Glycine max LOC100778995 (Glycosyltransferase)

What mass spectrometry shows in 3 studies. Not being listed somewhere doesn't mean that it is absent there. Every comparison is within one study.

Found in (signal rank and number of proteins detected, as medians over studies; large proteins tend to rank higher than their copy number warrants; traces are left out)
- leaf [no. 1700 of 7200 (1 study)]
- alternative protein food [no. 2100 of 4300 (1 study)]
- seed [no. 1900 of 3500 (1 study)]